## DZNep versus vehicle in SARS-CoV-infected primary human bronchial epithelial cells

Primary normal human bronchial epithelial cells from several donors were rested in growth-factor-free basal medium, pretreated for 6 h with 1.5 µM DZNep or PBS, and infected with SARS-CoV at a multiplicity of 3 for 36 h. DZNep blocks S-adenosylhomocysteine hydrolase, so S-adenosylhomocysteine accumulates and inhibits many SAM-dependent methyltransferases, including the cap 2'-O-methyltransferases of host and virus. Each treated culture is compared with a vehicle culture from the same donor.

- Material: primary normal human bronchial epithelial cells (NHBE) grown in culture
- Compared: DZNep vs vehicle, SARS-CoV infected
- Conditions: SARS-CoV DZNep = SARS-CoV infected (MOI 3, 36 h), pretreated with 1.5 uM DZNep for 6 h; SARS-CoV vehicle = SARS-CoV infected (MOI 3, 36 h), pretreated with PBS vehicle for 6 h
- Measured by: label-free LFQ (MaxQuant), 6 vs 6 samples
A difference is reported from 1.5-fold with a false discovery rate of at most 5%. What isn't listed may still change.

Of 5391 proteins tested, 90 were higher and 39 lower in “SARS-CoV DZNep” than in “SARS-CoV vehicle”.

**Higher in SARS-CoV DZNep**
gene	protein_name	matched_species	fold
RPTN	Repetin	Homo sapiens	7.2-fold
EEF1A2	Elongation factor 1-alpha 2	Homo sapiens	6-fold
KLK14	Kallikrein-14	Homo sapiens	4.3-fold
MFAP2	Microfibrillar-associated protein 2	Homo sapiens	4.3-fold
CARD18	Caspase recruitment domain-containing protein 18	Homo sapiens	3.8-fold
SPINK5	Serine protease inhibitor Kazal-type 5	Homo sapiens	3.4-fold
DMKN	Dermokine	Homo sapiens	3.2-fold
UNC13B	Protein unc-13 homolog B	Homo sapiens	2.7-fold
RRAD	GTP-binding protein RAD	Homo sapiens	2.6-fold
GJB2	Gap junction beta-2 protein	Homo sapiens	2.6-fold
TIMP1	Metalloproteinase inhibitor 1	Homo sapiens	2.5-fold
DERPC	Decreased expression in renal and prostate cancer protein	Homo sapiens	2.5-fold
HMOX1	Heme oxygenase 1	Homo sapiens	2.4-fold
CRCT1	Cysteine-rich C-terminal protein 1	Homo sapiens	2.4-fold
GDA	Guanine deaminase	Homo sapiens	2.3-fold
SPOUT1	28S rRNA (uridine-N(3))-methyltransferase	Homo sapiens	2.3-fold
PI3	Elafin	Homo sapiens	2.3-fold
ANXA9	Annexin A9	Homo sapiens	2.2-fold
VARS2	Valine--tRNA ligase, mitochondrial	Homo sapiens	2.2-fold
NSA2	Ribosome biogenesis protein NSA2 homolog	Homo sapiens	2.2-fold
KLK10	Kallikrein-10	Homo sapiens	2.2-fold
NAA30	N-alpha-acetyltransferase 30	Homo sapiens	2.2-fold
NOP53	Ribosome biogenesis protein NOP53	Homo sapiens	2.2-fold
TLE3	Transducin-like enhancer protein 3	Homo sapiens	2.1-fold
CMTR2	Cap-specific mRNA (nucleoside-2'-O-)-methyltransferase 2	Homo sapiens	2.1-fold
RHCG	Ammonium transporter Rh type C	Homo sapiens	2-fold
GLUL	Glutamine synthetase	Homo sapiens	2-fold
VSIG10L	V-set and immunoglobulin domain-containing protein 10-like	Homo sapiens	2-fold
CRNN	Cornulin	Homo sapiens	2-fold
CPA4	Carboxypeptidase A4	Homo sapiens	2-fold
IL36A	Interleukin-36 alpha	Homo sapiens	1.9-fold
CD81	CD81 antigen	Homo sapiens	1.9-fold
IL36RN	Interleukin-36 receptor antagonist protein	Homo sapiens	1.9-fold
COL12A1	Collagen alpha-1(XII) chain	Homo sapiens	1.9-fold
GNL2	Nucleolar GTP-binding protein 2	Homo sapiens	1.9-fold
S100A12	Protein S100-A12	Homo sapiens	1.9-fold
BACH1	Transcription regulator protein BACH1	Homo sapiens	1.9-fold
9b	ORF9b protein	Severe acute respiratory syndrome coronavirus 2	1.9-fold
CLU	Clusterin	Homo sapiens	1.9-fold
PHLDA3	Pleckstrin homology-like domain family A member 3	Homo sapiens	1.8-fold
BCAM	Basal cell adhesion molecule	Homo sapiens	1.8-fold
SMAP1	Stromal membrane-associated protein 1	Homo sapiens	1.8-fold
SHROOM3	Protein Shroom3	Homo sapiens	1.8-fold
MGLL	Monoglyceride lipase	Homo sapiens	1.8-fold
NF2	Merlin	Homo sapiens	1.8-fold
UPK3BL2/UPK3BL1	Uroplakin-3b-like protein 2	Homo sapiens	1.7-fold
IL36G	Interleukin-36 gamma	Homo sapiens	1.7-fold
EEF1AKMT4-ECE2/ECE2	EEF1AKMT4-ECE2 readthrough transcript protein	Homo sapiens	1.7-fold
BNIP3L	BCL2/adenovirus E1B 19 kDa protein-interacting protein 3-like	Homo sapiens	1.7-fold
NDUFB8	NADH dehydrogenase [ubiquinone] 1 beta subcomplex subunit 8, mitochondrial	Homo sapiens	1.7-fold
CASZ1	Zinc finger protein castor homolog 1	Homo sapiens	1.7-fold
RAET1G/ULBP2/RAET1L	UL-16 binding protein 5	Homo sapiens	1.7-fold
MAFF	Transcription factor MafF	Homo sapiens	1.7-fold
SEMA3F	Semaphorin-3F	Homo sapiens	1.7-fold
ZC3H13	Zinc finger CCCH domain-containing protein 13	Homo sapiens	1.7-fold
CEBPB	CCAAT/enhancer-binding protein beta	Homo sapiens	1.7-fold
NUDT12	NAD-capped RNA hydrolase NUDT12	Homo sapiens	1.7-fold
NLRP10	NACHT, LRR and PYD domains-containing protein 10	Homo sapiens	1.7-fold
TRMT61A	tRNA (adenine(58)-N(1))-methyltransferase catalytic subunit TRMT61A	Homo sapiens	1.7-fold
TEAD1	Transcriptional enhancer factor TEF-1	Homo sapiens	1.6-fold
ELP3	Elongator complex protein 3	Homo sapiens	1.6-fold
NOP16	Nucleolar protein 16	Homo sapiens	1.6-fold
MTSS2	Protein MTSS 2	Homo sapiens	1.6-fold
WDR6	tRNA (34-2'-O)-methyltransferase regulator WDR6	Homo sapiens	1.6-fold
TNFAIP2	Tumor necrosis factor alpha-induced protein 2	Homo sapiens	1.6-fold
NUDT16L1	Tudor-interacting repair regulator protein	Homo sapiens	1.6-fold
FGFBP1	Fibroblast growth factor-binding protein 1	Homo sapiens	1.6-fold
ERCC2	General transcription and DNA repair factor IIH helicase subunit XPD	Homo sapiens	1.6-fold
MAPK7	Mitogen-activated protein kinase 7	Homo sapiens	1.6-fold
RDH13	Retinol dehydrogenase 13	Homo sapiens	1.6-fold
GLTP	Glycolipid transfer protein	Homo sapiens	1.6-fold
LRRC20	Leucine-rich repeat-containing protein 20	Homo sapiens	1.6-fold
TIMM10	Mitochondrial import inner membrane translocase subunit Tim10	Homo sapiens	1.6-fold
RNF25	E3 ubiquitin-protein ligase RNF25	Homo sapiens	1.6-fold
RNF39	RING finger protein 39	Homo sapiens	1.6-fold
CSTF3	Cleavage stimulation factor subunit 3	Homo sapiens	1.5-fold
LSG1	Large subunit GTPase 1 homolog	Homo sapiens	1.5-fold
PYCR3	Pyrroline-5-carboxylate reductase 3	Homo sapiens	1.5-fold
SAMD4A	Protein Smaug homolog 1	Homo sapiens	1.5-fold
THOC1	THO complex subunit 1	Homo sapiens	1.5-fold
SLC12A6	Solute carrier family 12 member 6	Homo sapiens	1.5-fold
TRMT6	tRNA (adenine(58)-N(1))-methyltransferase non-catalytic subunit TRM6	Homo sapiens	1.5-fold
GNL3	Guanine nucleotide-binding protein-like 3	Homo sapiens	1.5-fold
PRAG1	Inactive tyrosine-protein kinase PRAG1	Homo sapiens	1.5-fold
TRMT1	tRNA (guanine(26)-N(2))-dimethyltransferase	Homo sapiens	1.5-fold
KAT8	Histone acetyltransferase KAT8	Homo sapiens	1.5-fold
RIPK3	Receptor-interacting serine/threonine-protein kinase 3	Homo sapiens	1.5-fold
AAR2	Protein AAR2 homolog	Homo sapiens	1.5-fold
PTK7	Inactive tyrosine-protein kinase 7	Homo sapiens	1.5-fold
SLPI	Antileukoproteinase	Homo sapiens	1.5-fold

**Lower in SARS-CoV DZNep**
gene	protein	fold
HIF1AN	Hypoxia-inducible factor 1-alpha inhibitor	5.6-fold
CRIP1	Cysteine-rich protein 1	2.7-fold
LCN2	Neutrophil gelatinase-associated lipocalin	2.4-fold
FADS2	Acyl-CoA 6-desaturase	2.3-fold
GRSF1	G-rich sequence factor 1	2.2-fold
VPS36	Vacuolar protein-sorting-associated protein 36	2.1-fold
STEAP4	Metalloreductase STEAP4	2.1-fold
CLCA4	Calcium-activated chloride channel regulator 4	2.1-fold
CRLF3	Cytokine receptor-like factor 3	2-fold
CYP51A1	Lanosterol 14-alpha demethylase	2-fold
HSD11B1	11-beta-hydroxysteroid dehydrogenase 1	2-fold
SPARC	SPARC	1.9-fold
S100A4	Protein S100-A4	1.9-fold
CERCAM	Inactive glycosyltransferase 25 family member 3	1.9-fold
SEMA4B	Semaphorin-4B	1.8-fold
FAU	Ubiquitin-like FUBI-ribosomal protein eS30 fusion protein	1.8-fold
DYSF	Dysferlin	1.8-fold
ESPN	Espin	1.8-fold
CPNE2	Copine-2	1.8-fold
CCNDBP1	Cyclin-D1-binding protein 1	1.7-fold
MT-ND5	NADH-ubiquinone oxidoreductase chain 5	1.7-fold
EOGT	EGF domain-specific O-linked N-acetylglucosamine transferase	1.7-fold
INTS4	Integrator complex subunit 4	1.7-fold
HS1BP3	HCLS1-binding protein 3	1.7-fold
ERI3	ERI1 exoribonuclease 3	1.7-fold
PITPNM3	Membrane-associated phosphatidylinositol transfer protein 3	1.7-fold
CXCL1	Growth-regulated alpha protein	1.7-fold
ABR	Active breakpoint cluster region-related protein	1.7-fold
FAM50A/FAM50B	Protein FAM50A	1.6-fold
SERPINE1	Plasminogen activator inhibitor 1	1.6-fold
MMP14	Matrix metalloproteinase-14	1.6-fold
CEACAM6	Cell adhesion molecule CEACAM6	1.6-fold
SIRT5	NAD-dependent protein deacylase sirtuin-5, mitochondrial	1.6-fold
DSG2	Desmoglein-2	1.6-fold
EHD3	EH domain-containing protein 3	1.6-fold
MPZL1	Myelin protein zero-like protein 1	1.5-fold
MBOAT2	Membrane-bound glycerophospholipid O-acyltransferase 2	1.5-fold
TRPM6	Transient receptor potential cation channel subfamily M member 6	1.5-fold
KRTCAP3	Keratinocyte-associated protein 3	1.5-fold

Under DZNep, squamous differentiation proteins rose, including repetin, dermokine, cornulin, kallikrein-14, SPINK5 and CARD18. So did several RNA methyltransferases: the cap methyltransferase CMTR2, SPOUT1 and TRMT61A, a pattern that may reflect compensation for blocked methylation. Lipocalin-2, CXCL1, STEAP4 and HIF1AN were lower.